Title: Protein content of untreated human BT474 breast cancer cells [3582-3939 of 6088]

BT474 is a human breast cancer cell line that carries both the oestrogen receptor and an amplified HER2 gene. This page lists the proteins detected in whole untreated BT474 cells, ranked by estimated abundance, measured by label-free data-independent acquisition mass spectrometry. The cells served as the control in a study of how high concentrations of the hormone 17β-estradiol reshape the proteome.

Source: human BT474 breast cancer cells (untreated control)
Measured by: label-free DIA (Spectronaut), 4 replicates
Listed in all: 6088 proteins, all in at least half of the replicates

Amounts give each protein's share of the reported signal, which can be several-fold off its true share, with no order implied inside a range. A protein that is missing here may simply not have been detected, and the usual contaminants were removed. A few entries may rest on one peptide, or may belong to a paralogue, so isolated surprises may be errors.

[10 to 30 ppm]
{"symbol": "AAK1", "protein_name": "AP2-associated protein kinase 1"}
{"symbol": "ACP3", "protein_name": "Prostatic acid phosphatase"}
{"symbol": "AFF4", "protein_name": "AF4/FMR2 family member 4"}
{"symbol": "AFTPH", "protein_name": "Aftiphilin"}
{"symbol": "ALG1", "protein_name": "Chitobiosyldiphosphodolichol beta-mannosyltransferase"}
{"symbol": "ANKLE2", "protein_name": "Ankyrin repeat and LEM domain-containing protein 2"}
{"symbol": "ANKRD10", "protein_name": "Ankyrin repeat domain-containing protein 10"}
{"symbol": "AP3S1", "protein_name": "AP-3 complex subunit sigma-1"}
{"symbol": "APLP2", "protein_name": "Amyloid beta precursor like protein 2"}
{"symbol": "APP", "protein_name": "Amyloid-beta precursor protein"}
{"symbol": "APPL2", "protein_name": "DCC-interacting protein 13-beta"}
{"symbol": "ARHGAP10", "protein_name": "Rho GTPase-activating protein 10"}
{"symbol": "ARHGAP18", "protein_name": "Rho GTPase-activating protein 18"}
{"symbol": "ARHGEF12", "protein_name": "Rho guanine nucleotide exchange factor 12"}
{"symbol": "ARID1B", "protein_name": "AT-rich interactive domain-containing protein 1B"}
{"symbol": "ARID2", "protein_name": "AT-rich interactive domain-containing protein 2"}
{"symbol": "ARIH2", "protein_name": "E3 ubiquitin-protein ligase ARIH2"}
{"symbol": "ATP1B1", "protein_name": "Sodium/potassium-transporting ATPase subunit beta-1"}
{"symbol": "ATP5PO", "protein_name": "ATP synthase peripheral stalk subunit OSCP, mitochondrial"}
{"symbol": "AUH", "protein_name": "Methylglutaconyl-CoA hydratase, mitochondrial"}
{"symbol": "B4GALT1", "protein_name": "Beta-1,4-galactosyltransferase 1"}
{"symbol": "BCR", "protein_name": "Breakpoint cluster region protein"}
{"symbol": "BIRC6", "protein_name": "Dual E2 ubiquitin-conjugating enzyme/E3 ubiquitin-protein ligase BIRC6"}
{"symbol": "BOLA1", "protein_name": "BolA-like protein 1"}
{"symbol": "BOP1", "protein_name": "Ribosome biogenesis protein BOP1"}
{"symbol": "BRAF", "protein_name": "Serine/threonine-protein kinase B-raf"}
{"symbol": "BRMS1", "protein_name": "Breast cancer metastasis-suppressor 1"}
{"symbol": "BSDC1", "protein_name": "BSD domain-containing protein 1"}
{"symbol": "BUB1B", "protein_name": "Mitotic checkpoint serine/threonine-protein kinase BUB1 beta"}
{"symbol": "C19orf25", "protein_name": "UPF0449 protein C19orf25"}
{"symbol": "CA8", "protein_name": "Carbonic anhydrase-related protein"}
{"symbol": "CBLL1", "protein_name": "E3 ubiquitin-protein ligase Hakai"}
{"symbol": "CCDC88C", "protein_name": "Protein Daple"}
{"symbol": "CD46", "protein_name": "Membrane cofactor protein"}
{"symbol": "CDC34", "protein_name": "Ubiquitin-conjugating enzyme E2 R1"}
{"symbol": "CDKAL1", "protein_name": "Threonylcarbamoyladenosine tRNA methylthiotransferase"}
{"symbol": "CEP131", "protein_name": "Centrosomal protein of 131 kDa"}
{"symbol": "CEP170", "protein_name": "Centrosomal protein of 170 kDa"}
{"symbol": "CFAP298", "protein_name": "Cilia- and flagella-associated protein 298"}
{"symbol": "CGN", "protein_name": "Cingulin"}
{"symbol": "CHN1", "protein_name": "N-chimaerin"}
{"symbol": "CHTOP", "protein_name": "Chromatin target of PRMT1 protein"}
{"symbol": "CIP2A", "protein_name": "Protein CIP2A"}
{"symbol": "CIR1", "protein_name": "Corepressor interacting with RBPJ 1"}
{"symbol": "CLU", "protein_name": "Clusterin"}
{"symbol": "CMAS", "protein_name": "N-acylneuraminate cytidylyltransferase"}
{"symbol": "CMTR2", "protein_name": "Cap-specific mRNA (nucleoside-2'-O-)-methyltransferase 2"}
{"symbol": "CNOT6L", "protein_name": "CCR4-NOT transcription complex subunit 6-like"}
{"symbol": "CNOT8", "protein_name": "CCR4-NOT transcription complex subunit 8"}
{"symbol": "CNP", "protein_name": "2',3'-cyclic-nucleotide 3'-phosphodiesterase"}
{"symbol": "COMMD1", "protein_name": "COMM domain-containing protein 1"}
{"symbol": "COMMD7", "protein_name": "COMM domain-containing protein 7"}
{"symbol": "CRELD2", "protein_name": "Protein disulfide isomerase CRELD2"}
{"symbol": "CSAD", "protein_name": "Cysteine sulfinic acid decarboxylase"}
{"symbol": "CTCF", "protein_name": "Transcriptional repressor CTCF"}
{"symbol": "CUL9", "protein_name": "Cullin-9"}
{"symbol": "CUX1", "protein_name": "Protein CASP"}
{"symbol": "CWC25", "protein_name": "Pre-mRNA-splicing factor CWC25 homolog"}
{"symbol": "CYB5A", "protein_name": "Cytochrome b5"}
{"symbol": "CYTH2", "protein_name": "Cytohesin-2"}
{"symbol": "DCLK1", "protein_name": "Serine/threonine-protein kinase DCLK1"}
{"symbol": "DCP1B", "protein_name": "mRNA-decapping enzyme 1B"}
{"symbol": "DDB2", "protein_name": "DNA damage-binding protein 2"}
{"symbol": "DDOST", "protein_name": "Dolichyl-diphosphooligosaccharide--protein glycosyltransferase 48 kDa subunit"}
{"symbol": "DDX51", "protein_name": "ATP-dependent RNA helicase DDX51"}
{"symbol": "DDX59", "protein_name": "Probable ATP-dependent RNA helicase DDX59"}
{"symbol": "DEPTOR", "protein_name": "DEP domain-containing mTOR-interacting protein"}
{"symbol": "DHRS1", "protein_name": "Dehydrogenase/reductase SDR family member 1"}
{"symbol": "DHX37", "protein_name": "Probable ATP-dependent RNA helicase DHX37"}
{"symbol": "DHX40", "protein_name": "Probable ATP-dependent RNA helicase DHX40"}
{"symbol": "DIAPH3", "protein_name": "Protein diaphanous homolog 3"}
{"symbol": "DLG3", "protein_name": "Disks large homolog 3"}
{"symbol": "DNAJB6", "protein_name": "DnaJ homolog subfamily B member 6"}
{"symbol": "DNAJC21", "protein_name": "DnaJ homolog subfamily C member 21"}
{"symbol": "DNAJC3", "protein_name": "DnaJ homolog subfamily C member 3"}
{"symbol": "DPCD", "protein_name": "Protein DPCD"}
{"symbol": "DPYSL3", "protein_name": "Dihydropyrimidinase-related protein 3"}
{"symbol": "DTNB", "protein_name": "Dystrobrevin beta"}
{"symbol": "DTX3L", "protein_name": "E3 ubiquitin-protein ligase DTX3L"}
{"symbol": "DUS3L", "protein_name": "tRNA-dihydrouridine(47) synthase [NAD(P)(+)]-like"}
{"symbol": "ECT2", "protein_name": "Protein ECT2"}
{"symbol": "EEF1AKMT4-ECE2", "protein_name": "EEF1AKMT4-ECE2 readthrough transcript protein"}
{"symbol": "EHMT1", "protein_name": "Histone-lysine N-methyltransferase EHMT1"}
{"symbol": "EPHX1", "protein_name": "Epoxide hydrolase 1"}
{"symbol": "EPN2", "protein_name": "Epsin-2"}
{"symbol": "EPS15", "protein_name": "Epidermal growth factor receptor substrate 15"}
{"symbol": "EXOC6", "protein_name": "Exocyst complex component 6"}
{"symbol": "EXOC6B", "protein_name": "Exocyst complex component 6B"}
{"symbol": "EXOSC1", "protein_name": "Exosome complex component CSL4"}
{"symbol": "F11R", "protein_name": "Junctional adhesion molecule A"}
{"symbol": "F8A1", "protein_name": "40-kDa huntingtin-associated protein"}
{"symbol": "FAM114A2", "protein_name": "Protein FAM114A2"}
{"symbol": "FBXW2", "protein_name": "F-box/WD repeat-containing protein 2"}
{"symbol": "FHIP2A", "protein_name": "FHF complex subunit HOOK interacting protein 2A"}
{"symbol": "FKBP8", "protein_name": "Peptidyl-prolyl cis-trans isomerase FKBP8"}
{"symbol": "FNBP1", "protein_name": "Formin-binding protein 1"}
{"symbol": "FNBP4", "protein_name": "Formin-binding protein 4"}
{"symbol": "FOXO3", "protein_name": "Forkhead box protein O3"}
{"symbol": "FOXP4", "protein_name": "Forkhead box protein P4"}
{"symbol": "FTH1", "protein_name": "Ferritin heavy chain"}
{"symbol": "GATAD2A", "protein_name": "Transcriptional repressor p66-alpha"}
{"symbol": "GCLM", "protein_name": "Glutamate--cysteine ligase regulatory subunit"}
{"symbol": "GEMIN7", "protein_name": "Gem-associated protein 7"}
{"symbol": "GFM2", "protein_name": "Ribosome-releasing factor 2, mitochondrial"}
{"symbol": "GGA2", "protein_name": "ADP-ribosylation factor-binding protein GGA2"}
{"symbol": "GINS1", "protein_name": "DNA replication complex GINS protein PSF1"}
{"symbol": "GINS4", "protein_name": "DNA replication complex GINS protein SLD5"}
{"symbol": "GLG1", "protein_name": "Golgi apparatus protein 1"}
{"symbol": "GLUL", "protein_name": "Glutamine synthetase"}
{"symbol": "GNB1L", "protein_name": "Guanine nucleotide-binding protein subunit beta-like protein 1"}
{"symbol": "GNG5", "protein_name": "Guanine nucleotide-binding protein G(I)/G(S)/G(O) subunit gamma-5"}
{"symbol": "GOLGA5", "protein_name": "Golgin subfamily A member 5"}
{"symbol": "GOPC", "protein_name": "Golgi-associated PDZ and coiled-coil motif-containing protein"}
{"symbol": "GPN1", "protein_name": "GPN-loop GTPase 1"}
{"symbol": "GPS2", "protein_name": "G protein pathway suppressor 2"}
{"symbol": "GRHL2", "protein_name": "Grainyhead-like protein 2 homolog"}
{"symbol": "GTF2E1", "protein_name": "General transcription factor IIE subunit 1"}
{"symbol": "GTF2H1", "protein_name": "General transcription factor IIH subunit 1"}
{"symbol": "GTF2H5", "protein_name": "General transcription factor IIH subunit 5"}
{"symbol": "HDGFL3", "protein_name": "Hepatoma-derived growth factor-related protein 3"}
{"symbol": "HERC1", "protein_name": "Probable E3 ubiquitin-protein ligase HERC1"}
{"symbol": "HMG20B", "protein_name": "SWI/SNF-related matrix-associated actin-dependent regulator of chromatin subfamily E member 1-related"}
{"symbol": "HSD17B12", "protein_name": "Very-long-chain 3-oxoacyl-CoA reductase"}
{"symbol": "HTRA2", "protein_name": "Serine protease HTRA2, mitochondrial"}
{"symbol": "IKBKB", "protein_name": "Inhibitor of nuclear factor kappa-B kinase subunit beta"}
{"symbol": "INTS12", "protein_name": "Integrator complex subunit 12"}
{"symbol": "INTS2", "protein_name": "Integrator complex subunit 2"}
{"symbol": "INTS6", "protein_name": "Integrator complex subunit 6"}
{"symbol": "IQGAP3", "protein_name": "Ras GTPase-activating-like protein IQGAP3"}
{"symbol": "ISY1", "protein_name": "Pre-mRNA-splicing factor ISY1 homolog"}
{"symbol": "KAT7", "protein_name": "Histone acetyltransferase KAT7"}
{"symbol": "KAT8", "protein_name": "Histone acetyltransferase KAT8"}
{"symbol": "KCNT2", "protein_name": "Potassium channel subfamily T member 2"}
{"symbol": "KCTD1", "protein_name": "BTB/POZ domain-containing protein KCTD1"}
{"symbol": "KCTD15", "protein_name": "BTB/POZ domain-containing protein KCTD15"}
{"symbol": "KDM3A", "protein_name": "Lysine-specific demethylase 3A"}
{"symbol": "KGD4", "protein_name": "Alpha-ketoglutarate dehydrogenase component 4"}
{"symbol": "KIF3A", "protein_name": "Kinesin-like protein KIF3A"}
{"symbol": "KIN", "protein_name": "DNA/RNA-binding protein KIN17"}
{"symbol": "KLHL22", "protein_name": "Kelch-like protein 22"}
{"symbol": "KMT2C", "protein_name": "Histone-lysine N-methyltransferase 2C"}
{"symbol": "KRI1", "protein_name": "Protein KRI1 homolog"}
{"symbol": "LATS1", "protein_name": "Serine/threonine-protein kinase LATS1"}
{"symbol": "LGALS8", "protein_name": "Galectin-8"}
{"symbol": "LLPH", "protein_name": "Protein LLP homolog"}
{"symbol": "LTN1", "protein_name": "E3 ubiquitin-protein ligase listerin"}
{"symbol": "MACROH2A2", "protein_name": "Core histone macro-H2A.2"}
{"symbol": "MAP1S", "protein_name": "Microtubule-associated protein 1S"}
{"symbol": "MARS2", "protein_name": "Methionine--tRNA ligase, mitochondrial"}
{"symbol": "MAT1A", "protein_name": "S-adenosylmethionine synthase isoform type-1"}
{"symbol": "MAU2", "protein_name": "MAU2 chromatid cohesion factor homolog"}
{"symbol": "MBTD1", "protein_name": "MBT domain-containing protein 1"}
{"symbol": "MCAT", "protein_name": "Malonyl-CoA-acyl carrier protein transacylase, mitochondrial"}
{"symbol": "MECP2", "protein_name": "Methyl-CpG-binding protein 2"}
{"symbol": "MED12", "protein_name": "Mediator of RNA polymerase II transcription subunit 12"}
{"symbol": "MED27", "protein_name": "Mediator of RNA polymerase II transcription subunit 27"}
{"symbol": "METAP2", "protein_name": "Methionine aminopeptidase 2"}
{"symbol": "METTL14", "protein_name": "N(6)-adenosine-methyltransferase non-catalytic subunit METTL14"}
{"symbol": "MID1", "protein_name": "E3 ubiquitin-protein ligase Midline-1"}
{"symbol": "MIDEAS", "protein_name": "Mitotic deacetylase-associated SANT domain protein"}
{"symbol": "MISP", "protein_name": "Mitotic interactor and substrate of PLK1"}
{"symbol": "MLLT6", "protein_name": "Protein AF-17"}
{"symbol": "MNAT1", "protein_name": "CDK-activating kinase assembly factor MAT1"}
{"symbol": "MON1B", "protein_name": "Vacuolar fusion protein MON1 homolog B"}
{"symbol": "MPG", "protein_name": "DNA-3-methyladenine glycosylase"}
{"symbol": "MPHOSPH8", "protein_name": "M-phase phosphoprotein 8"}
{"symbol": "MPP7", "protein_name": "MAGUK p55 subfamily member 7"}
{"symbol": "MRGBP", "protein_name": "MRG/MORF4L-binding protein"}
{"symbol": "MRPL16", "protein_name": "Large ribosomal subunit protein uL16m"}
{"symbol": "MRPL20", "protein_name": "Large ribosomal subunit protein bL20m"}
{"symbol": "MRPL28", "protein_name": "Large ribosomal subunit protein bL28m"}
{"symbol": "MRPS10", "protein_name": "Small ribosomal subunit protein uS10m"}
{"symbol": "MRPS14", "protein_name": "Small ribosomal subunit protein uS14m"}
{"symbol": "MRPS21", "protein_name": "Small ribosomal subunit protein bS21m"}
{"symbol": "MRPS30", "protein_name": "Large ribosomal subunit protein mL65"}
{"symbol": "MSTO1", "protein_name": "Protein misato homolog 1"}
{"symbol": "MTIF2", "protein_name": "Translation initiation factor IF-2, mitochondrial"}
{"symbol": "MTM1", "protein_name": "Myotubularin"}
{"symbol": "MTMR12", "protein_name": "Myotubularin-related protein 12"}
{"symbol": "MTPAP", "protein_name": "Poly(A) RNA polymerase, mitochondrial"}
{"symbol": "MTR", "protein_name": "Methionine synthase"}
{"symbol": "MYO19", "protein_name": "Unconventional myosin-XIX"}
{"symbol": "NAA40", "protein_name": "N-alpha-acetyltransferase 40"}
{"symbol": "NADSYN1", "protein_name": "Glutamine-dependent NAD(+) synthetase"}
{"symbol": "NARF", "protein_name": "Nuclear prelamin A recognition factor"}
{"symbol": "NBEA", "protein_name": "Neurobeachin"}
{"symbol": "NBEAL2", "protein_name": "Neurobeachin-like protein 2"}
{"symbol": "NCAPG2", "protein_name": "Condensin-2 complex subunit G2"}
{"symbol": "NCOA3", "protein_name": "Nuclear receptor coactivator 3"}
{"symbol": "NCOA5", "protein_name": "Nuclear receptor coactivator 5"}
{"symbol": "NDC80", "protein_name": "Kinetochore protein NDC80 homolog"}
{"symbol": "NDUFA2", "protein_name": "NADH dehydrogenase [ubiquinone] 1 alpha subcomplex subunit 2"}
{"symbol": "NDUFA6", "protein_name": "NADH dehydrogenase [ubiquinone] 1 alpha subcomplex subunit 6"}
{"symbol": "NDUFS2", "protein_name": "NADH dehydrogenase [ubiquinone] iron-sulfur protein 2, mitochondrial"}
{"symbol": "NDUFV1", "protein_name": "NADH dehydrogenase [ubiquinone] flavoprotein 1, mitochondrial"}
{"symbol": "NECTIN1", "protein_name": "Nectin-1"}
{"symbol": "NFATC2IP", "protein_name": "NFATC2-interacting protein"}
{"symbol": "NFIA", "protein_name": "Nuclear factor 1 A-type"}
{"symbol": "NME6", "protein_name": "Nucleoside diphosphate kinase 6"}
{"symbol": "NOC4L", "protein_name": "Nucleolar complex protein 4 homolog"}
{"symbol": "NOL7", "protein_name": "U3 small nucleolar RNA-associated protein NOL7"}
{"symbol": "NSUN4", "protein_name": "5-cytosine rRNA methyltransferase NSUN4"}
{"symbol": "NUP35", "protein_name": "Nucleoporin NUP35"}
{"symbol": "OARD1", "protein_name": "ADP-ribose glycohydrolase OARD1"}
{"symbol": "OBSCN", "protein_name": "Obscurin"}
{"symbol": "OCRL", "protein_name": "Inositol polyphosphate 5-phosphatase OCRL"}
{"symbol": "OTUD7B", "protein_name": "OTU domain-containing protein 7B"}
{"symbol": "OXR1", "protein_name": "Oxidation resistance protein 1"}
{"symbol": "PANK2", "protein_name": "Pantothenate kinase 2, mitochondrial"}
{"symbol": "PANK3", "protein_name": "Pantothenate kinase 3"}
{"symbol": "PARG", "protein_name": "Poly(ADP-ribose) glycohydrolase"}
{"symbol": "PCGF2", "protein_name": "Polycomb group RING finger protein 2"}
{"symbol": "PCID2", "protein_name": "PCI domain-containing protein 2"}
{"symbol": "PDHX", "protein_name": "Pyruvate dehydrogenase protein X component, mitochondrial"}
{"symbol": "PDZD11", "protein_name": "PDZ domain-containing protein 11"}
{"symbol": "PGAM5", "protein_name": "Serine/threonine-protein phosphatase PGAM5, mitochondrial"}
{"symbol": "PHF23", "protein_name": "PHD finger protein 23"}
{"symbol": "PHKA1", "protein_name": "Phosphorylase b kinase regulatory subunit alpha, skeletal muscle isoform"}
{"symbol": "PIK3R4", "protein_name": "Phosphoinositide 3-kinase regulatory subunit 4"}
{"symbol": "PITPNC1", "protein_name": "Cytoplasmic phosphatidylinositol transfer protein 1"}
{"symbol": "PKIG", "protein_name": "cAMP-dependent protein kinase inhibitor gamma"}
{"symbol": "PLCH1", "protein_name": "1-phosphatidylinositol 4,5-bisphosphate phosphodiesterase eta-1"}
{"symbol": "PLEKHA7", "protein_name": "Pleckstrin homology domain-containing family A member 7"}
{"symbol": "PLEKHG4B", "protein_name": "Pleckstrin homology domain-containing family G member 4B"}
{"symbol": "PLK1", "protein_name": "Serine/threonine-protein kinase PLK1"}
{"symbol": "PMF1", "protein_name": "Polyamine-modulated factor 1"}
{"symbol": "PML", "protein_name": "Protein PML"}
{"symbol": "PMS2", "protein_name": "Mismatch repair endonuclease PMS2"}
{"symbol": "POLDIP3", "protein_name": "Polymerase delta-interacting protein 3"}
{"symbol": "POLE", "protein_name": "DNA polymerase epsilon catalytic subunit A"}
{"symbol": "POLR1E", "protein_name": "DNA-directed RNA polymerase I subunit RPA49"}
{"symbol": "POLR1F", "protein_name": "DNA-directed RNA polymerase I subunit RPA43"}
{"symbol": "POLR2M", "protein_name": "DNA-directed RNA polymerase II subunit GRINL1A"}
{"symbol": "POLR3E", "protein_name": "DNA-directed RNA polymerase III subunit RPC5"}
{"symbol": "POLR3F", "protein_name": "DNA-directed RNA polymerase III subunit RPC6"}
{"symbol": "PPIP5K2", "protein_name": "Inositol hexakisphosphate and diphosphoinositol-pentakisphosphate kinase 2"}
{"symbol": "PRC1", "protein_name": "Protein regulator of cytokinesis 1"}
{"symbol": "PRKACB", "protein_name": "cAMP-dependent protein kinase catalytic subunit beta"}
{"symbol": "PRMT9", "protein_name": "Protein arginine N-methyltransferase 9"}
{"symbol": "PSME4", "protein_name": "Proteasome activator complex subunit 4"}
{"symbol": "PSMG3", "protein_name": "Proteasome assembly chaperone 3"}
{"symbol": "PSTPIP2", "protein_name": "Proline-serine-threonine phosphatase-interacting protein 2"}
{"symbol": "PWP1", "protein_name": "Periodic tryptophan protein 1 homolog"}
{"symbol": "PXN", "protein_name": "Paxillin"}
{"symbol": "RAB4B", "protein_name": "Ras-related protein Rab-4B"}
{"symbol": "RAD1", "protein_name": "Cell cycle checkpoint protein RAD1"}
{"symbol": "RALBP1", "protein_name": "RalA-binding protein 1"}
{"symbol": "RAP1GAP", "protein_name": "Rap1 GTPase-activating protein 1"}
{"symbol": "RAP2C", "protein_name": "Ras-related protein Rap-2c"}
{"symbol": "RBCK1", "protein_name": "RanBP-type and C3HC4-type zinc finger-containing protein 1"}
{"symbol": "RBM33", "protein_name": "RNA-binding protein 33"}
{"symbol": "RBM38", "protein_name": "RNA-binding protein 38"}
{"symbol": "RBM7", "protein_name": "RNA-binding protein 7"}
{"symbol": "RBPMS", "protein_name": "RNA-binding protein with multiple splicing"}
{"symbol": "RDH11", "protein_name": "Retinol dehydrogenase 11"}
{"symbol": "REEP6", "protein_name": "Receptor expression-enhancing protein 6"}
{"symbol": "RFX1", "protein_name": "MHC class II regulatory factor RFX1"}
{"symbol": "RHPN2", "protein_name": "Rhophilin-2"}
{"symbol": "RIF1", "protein_name": "Telomere-associated protein RIF1"}
{"symbol": "RIGI", "protein_name": "Antiviral innate immune response receptor RIG-I"}
{"symbol": "RIMOC1", "protein_name": "RAB7A-interacting MON1-CCZ1 complex subunit 1"}
{"symbol": "RINT1", "protein_name": "RAD50-interacting protein 1"}
{"symbol": "RMC1", "protein_name": "Regulator of MON1-CCZ1 complex"}
{"symbol": "RNF214", "protein_name": "RING finger protein 214"}
{"symbol": "RPP40", "protein_name": "Ribonuclease P protein subunit p40"}
{"symbol": "RRN3", "protein_name": "RNA polymerase I-specific transcription initiation factor RRN3"}
{"symbol": "RXRB", "protein_name": "Retinoic acid receptor RXR-beta"}
{"symbol": "SAP30L", "protein_name": "Histone deacetylase complex subunit SAP30L"}
{"symbol": "SARG", "protein_name": "Specifically androgen-regulated gene protein"}
{"symbol": "SCOC", "protein_name": "Short coiled-coil protein"}
{"symbol": "SENP3", "protein_name": "Sentrin-specific protease 3"}
{"symbol": "SEPTIN10", "protein_name": "Septin-10"}
{"symbol": "SEPTIN5", "protein_name": "Septin-5"}
{"symbol": "SETDB1", "protein_name": "Histone-lysine N-methyltransferase SETDB1"}
{"symbol": "SGSM3", "protein_name": "Small G protein signaling modulator 3"}
{"symbol": "SH3BP4", "protein_name": "SH3 domain-binding protein 4"}
{"symbol": "SHROOM2", "protein_name": "Protein Shroom2"}
{"symbol": "SIAE", "protein_name": "Sialate O-acetylesterase"}
{"symbol": "SIAH2", "protein_name": "E3 ubiquitin-protein ligase SIAH2"}
{"symbol": "SKIC3", "protein_name": "Superkiller complex protein 3"}
{"symbol": "SLC1A5", "protein_name": "Neutral amino acid transporter B(0)"}
{"symbol": "SLC35B2", "protein_name": "Adenosine 3'-phospho 5'-phosphosulfate transporter 1"}
{"symbol": "SLC39A1", "protein_name": "Zinc transporter ZIP1"}
{"symbol": "SMARCD1", "protein_name": "SWI/SNF-related matrix-associated actin-dependent regulator of chromatin subfamily D member 1"}
{"symbol": "SMYD3", "protein_name": "Histone-lysine N-methyltransferase SMYD3"}
{"symbol": "SNAP23", "protein_name": "Synaptosomal-associated protein 23"}
{"symbol": "SNX4", "protein_name": "Sorting nexin-4"}
{"symbol": "SORT1", "protein_name": "Sortilin"}
{"symbol": "SOWAHC", "protein_name": "Ankyrin repeat domain-containing protein SOWAHC"}
{"symbol": "SPAG5", "protein_name": "Sperm-associated antigen 5"}
{"symbol": "SREK1", "protein_name": "Splicing regulatory glutamine/lysine-rich protein 1"}
{"symbol": "STAG1", "protein_name": "Cohesin subunit SA-1"}
{"symbol": "STXBP3", "protein_name": "Syntaxin-binding protein 3"}
{"symbol": "SUOX", "protein_name": "Sulfite oxidase, mitochondrial"}
{"symbol": "SURF6", "protein_name": "Surfeit locus protein 6"}
{"symbol": "SVIL", "protein_name": "Supervillin"}
{"symbol": "SYNJ1", "protein_name": "Synaptojanin-1"}
{"symbol": "TACC1", "protein_name": "Transforming acidic coiled-coil-containing protein 1"}
{"symbol": "TANC1", "protein_name": "Protein TANC1"}
{"symbol": "TBL1Y", "protein_name": "F-box-like/WD repeat-containing protein TBL1Y"}
{"symbol": "TFIP11", "protein_name": "Tuftelin-interacting protein 11"}
{"symbol": "THAP12", "protein_name": "52 kDa repressor of the inhibitor of the protein kinase"}
{"symbol": "THBS1", "protein_name": "Thrombospondin-1"}
{"symbol": "THG1L", "protein_name": "Probable tRNA(His) guanylyltransferase"}
{"symbol": "TIGAR", "protein_name": "Fructose-2,6-bisphosphatase TIGAR"}
{"symbol": "TIMELESS", "protein_name": "Protein timeless homolog"}
{"symbol": "TK2", "protein_name": "Thymidine kinase 2, mitochondrial"}
{"symbol": "TMA16", "protein_name": "Translation machinery-associated protein 16"}
{"symbol": "TMEM132A", "protein_name": "Transmembrane protein 132A"}
{"symbol": "TMEM165", "protein_name": "Putative divalent cation/proton antiporter TMEM165"}
{"symbol": "TMLHE", "protein_name": "Trimethyllysine dioxygenase, mitochondrial"}
{"symbol": "TNK1", "protein_name": "Non-receptor tyrosine-protein kinase TNK1"}
{"symbol": "TPRN", "protein_name": "Taperin"}
{"symbol": "TRAPPC11", "protein_name": "Trafficking protein particle complex subunit 11"}
{"symbol": "TRAPPC2/TRAPPC2B", "protein_name": "Trafficking protein particle complex subunit 2"}
{"symbol": "TRAPPC6A", "protein_name": "Trafficking protein particle complex subunit 6A"}
{"symbol": "TRIAP1", "protein_name": "TP53-regulated inhibitor of apoptosis 1"}
{"symbol": "TRIM56", "protein_name": "E3 ubiquitin-protein ligase TRIM56"}
{"symbol": "TRIO", "protein_name": "Triple functional domain protein"}
{"symbol": "TRIOBP", "protein_name": "TRIO and F-actin-binding protein"}
{"symbol": "TRIP12", "protein_name": "E3 ubiquitin-protein ligase TRIP12"}
{"symbol": "TRPT1", "protein_name": "tRNA 2'-phosphotransferase 1"}
{"symbol": "TRUB1", "protein_name": "Pseudouridylate synthase TRUB1"}
{"symbol": "TSC22D4", "protein_name": "TSC22 domain family protein 4"}
{"symbol": "TSEN15", "protein_name": "tRNA-splicing endonuclease subunit Sen15"}
{"symbol": "TTC38", "protein_name": "Tetratricopeptide repeat protein 38"}
{"symbol": "TTC9", "protein_name": "Tetratricopeptide repeat protein 9A"}
{"symbol": "TTI2", "protein_name": "TELO2-interacting protein 2"}
{"symbol": "TTPAL", "protein_name": "Alpha-tocopherol transfer protein-like"}
{"symbol": "TUBA4A", "protein_name": "Tubulin alpha-4A chain"}
{"symbol": "UBA52", "protein_name": "Ubiquitin-ribosomal protein eL40 fusion protein"}
{"symbol": "UCK1", "protein_name": "Uridine-cytidine kinase 1"}
{"symbol": "UPRT", "protein_name": "Uracil phosphoribosyltransferase homolog"}
{"symbol": "UQCRC2", "protein_name": "Cytochrome b-c1 complex subunit 2, mitochondrial"}
{"symbol": "URI1", "protein_name": "Unconventional prefoldin RPB5 interactor 1"}
{"symbol": "USP13", "protein_name": "Ubiquitin carboxyl-terminal hydrolase 13"}
{"symbol": "USP27X", "protein_name": "Ubiquitin carboxyl-terminal hydrolase 27"}
{"symbol": "USP32", "protein_name": "Ubiquitin carboxyl-terminal hydrolase 32"}
{"symbol": "USP54", "protein_name": "Ubiquitin carboxyl-terminal hydrolase 54"}
{"symbol": "VAV2", "protein_name": "Guanine nucleotide exchange factor VAV2"}
{"symbol": "WDR45", "protein_name": "WD repeat domain phosphoinositide-interacting protein 4"}
{"symbol": "WDR45B", "protein_name": "WD repeat domain phosphoinositide-interacting protein 3"}
{"symbol": "XYLB", "protein_name": "Xylulose kinase"}
{"symbol": "YIPF3", "protein_name": "Protein YIPF3"}
{"symbol": "YIPF4", "protein_name": "Protein YIPF4"}
{"symbol": "ZC3H18", "protein_name": "Zinc finger CCCH domain-containing protein 18"}
{"symbol": "ZC3H4", "protein_name": "Zinc finger CCCH domain-containing protein 4"}
{"symbol": "ZER1", "protein_name": "Protein zer-1 homolog"}
{"symbol": "ZFYVE21", "protein_name": "Zinc finger FYVE domain-containing protein 21"}
{"symbol": "ZKSCAN1", "protein_name": "Zinc finger protein with KRAB and SCAN domains 1"}
{"symbol": "ZMYM4", "protein_name": "Zinc finger MYM-type protein 4"}
{"symbol": "ZNF175", "protein_name": "Zinc finger protein 175"}
{"symbol": "ZNF428", "protein_name": "Zinc finger protein 428"}
{"symbol": "ZNF532", "protein_name": "Zinc finger protein 532"}
{"symbol": "ZNF595", "protein_name": "Zinc finger protein 595"}
{"symbol": "ZNF609", "protein_name": "Zinc finger protein 609"}
{"symbol": "ZNHIT3", "protein_name": "Zinc finger HIT domain-containing protein 3"}
{"symbol": "ZWILCH", "protein_name": "Protein zwilch homolog"}